Title: Proteome of mock-transfected human KM12C colorectal cancer cells (1 to 375 of 6767)

KM12C is a poorly metastatic human colorectal cancer cell line. These cells carried a stable mock (control) transfection and were kept in serum-free medium for 48 hours before whole-cell lysis. They serve as the control for cells overexpressing tropomodulin-2 (TMOD2), a protein that caps the slow-growing end of actin filaments.

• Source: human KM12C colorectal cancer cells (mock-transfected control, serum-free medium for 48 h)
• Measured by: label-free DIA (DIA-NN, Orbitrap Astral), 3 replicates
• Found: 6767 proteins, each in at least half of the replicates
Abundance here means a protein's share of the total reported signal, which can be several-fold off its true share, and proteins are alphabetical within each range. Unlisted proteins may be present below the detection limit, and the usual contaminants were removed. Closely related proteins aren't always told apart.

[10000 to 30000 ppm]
• ACTG1
• PKM

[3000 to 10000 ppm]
• AGR2
• ALDOA
• CFL1
• DDX39A
• EEF1A1
• EEF1G
• EEF2
• ENO1
• EZR
• GAPDH
• H1-4
• H1-5
• H2AZ1/H2AZ2
• H4C1
• HNRNPA1
• HSP90AA1
• HSP90AB1
• HSP90B1
• HSPA8
• HSPD1
• KRT18
• KRT19
• KRT8
• LDHB
• MDH2
• PDIA3
• PFN1
• PGK1
• PPIA
• PYGB
• RPL6
• RPS25
• RPS6
• RPS8
• SFN
• SLC25A3
• SLC25A5
• TPI1
• TUBA1C
• YWHAZ

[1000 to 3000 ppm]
• ACTN4
• AHCY
• ALDH1A1
• ANP32A
• ANP32B
• ANXA2
• ANXA5
• APMAP
• ARF1
• ARF4
• ARHGDIA
• ATP1A1
• ATP5F1A
• ATP5F1B
• BCAP31
• CALR
• CANX
• CCT4
• CCT8
• CDC37
• CLTC
• COX4I1
• COX6C
• CTSD
• CYCS
• DDX3X
• EIF4A1
• ETFA
• FABP5
• FASN
• GOT2
• GPI
• H2BC12/H2BC12L/H2BC5/…
• HNRNPA2B1
• HNRNPM
• HNRNPR
• HNRNPU
• HSPA5
• HSPA9
• IDH1
• IDH2
• LDHA
• LDHC
• LGALS3BP
• LMNA
• MDH1
• MT-CO2
• MYH14
• MYH9
• NCL
• NME1
• NONO
• NPM1
• NQO1
• NUDC
• P4HB
• PA2G4
• PABPC1
• PAICS
• PCBP1
• PEBP1
• PGAM1
• PHB1
• PHB2
• PHGDH
• PPA1
• PPA2
• PPIB
• PRDX1
• PRDX2
• PRDX4
• PRDX6
• PSMA7
• RAB1A
• RAB33B
• RAB7A
• RACK1
• RAN
• RHOA
• RPL10
• RPL10A
• RPL11
• RPL12
• RPL13
• RPL13A
• RPL15
• RPL17
• RPL18
• RPL21
• RPL22
• RPL23
• RPL23A
• RPL24
• RPL26
• RPL27
• RPL27A
• RPL28
• RPL3
• RPL30
• RPL34
• RPL36
• RPL4
• RPL7
• RPL7A
• RPL9
• RPLP0
• RPS11
• RPS13
• RPS16
• RPS17
• RPS18
• RPS19
• RPS2
• RPS20
• RPS27
• RPS27A
• RPS3
• RPS3A
• RPS4X
• RPS9
• RPSA
• S100P
• SET
• ST13
• STIP1
• SUB1
• TALDO1
• TKT
• TPM4
• TRAP1
• TRIM28
• TUBA4A
• TUBB
• TUBB4B
• TUFM
• VDAC1
• VDAC2
• WDR1
• XPNPEP3
• XRCC6
• YWHAB
• YWHAE
• YWHAG

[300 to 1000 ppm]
• AARS1
• ACADM
• ACAT1
• ACLY
• ACO2
• ACTN1
• ACTR2
• AHSA1
• AK2
• ALDH2
• ANXA1
• ANXA11
• ANXA3
• APEX1
• APRT
• ARCN1
• ARPC2
• ARPC3
• ARPC4
• ASS1
• ATIC
• ATP1B1
• ATP2A2
• ATP5F1C
• ATP5MG
• ATP5PB
• ATP5PO
• BSG
• BTF3
• C1QBP
• CAP1
• CAPRIN1
• CAPZA1
• CAPZB
• CASK
• CCT2
• CCT3
• CCT5
• CCT6A
• CCT7
• CHMP4B
• CLIC1
• COPA
• CPNE1
• CS
• CTSB
• CYC1
• DDOST
• DDX17
• DDX39B
• DDX5
• DECR1
• DHX9
• DIABLO
• DLST
• DPYSL2
• ECH1
• ECI1
• EDF1
• EEF1B2
• EIF2S1
• EIF2S3
• EIF3J
• EIF4B
• EIF4G1
• EIF6
• EPCAM
• ETFB
• ETHE1
• FAM162A
• FAU
• FBL
• FH
• FKBP2
• FKBP3
• FKBP4
• FLNA
• FLNB
• GANAB
• GDI2
• GLOD4
• GLUD1
• GNB2
• GOT1
• GPRC5A
• GSS
• GSTO1
• HADH
• HADHA
• HADHB
• HDGF
• HMGB1
• HMGB2
• HNRNPA3
• HNRNPC
• HNRNPD
• HNRNPF
• HNRNPH1
• HNRNPK
• HSPA1A/HSPA1B
• HSPA4
• HSPE1
• HYOU1
• ILF3
• IMPDH2
• IQGAP1
• KHDRBS1
• LAMP1
• LASP1
• LMAN2
• LMNB1
• LRPPRC
• LTA4H
• MGST1
• NACA
• OGDH
• OXCT1
• PARK7
• PCBP2
• PCNA
• PDCD6IP
• PDIA4
• PDIA6
• PFKP
• PGD
• PPP2R1A
• PRDX3
• PRDX5
• PRKCSH
• PRKDC
• PSMA1
• PSMA4
• PSME1
• PTBP1
• PTGES3
• RAB11B
• RAB5C
• RANBP1
• RAP1A
• RBBP7
• RNH1
• RPL14
• RPL35
• RPL38
• RPL5
• RPL8
• RPN1
• RPS10
• RPS12
• RPS14
• RPS15A
• RPS5
• RUVBL1
• S100A11
• SBDS
• SCP2
• SERPINB5
• SERPINH1
• SFPQ
• SHMT2
• SLC3A2
• SLC7A5
• SLIRP
• SND1
• SNRPD2
• SOD2
• SRP9
• SRSF1
• SRSF2
• SRSF3
• SSB
• SSBP1
• STMN1
• SUCLG1
• TCP1
• TFRC
• TMED10
• TMED9
• TMPO
• TOMM40
• TPM3
• TSPAN3
• TSPAN8
• U2AF1
• UBA1
• VCL
• VCP
• XRCC5
• YBX1
• YWHAQ

Simple-epithelial keratins 8, 18 and 19 rank high alongside glycolytic enzymes and chaperones, as expected for a carcinoma line. The ER protein AGR2, typical of mucus-secreting intestinal cells, is also among the most abundant proteins.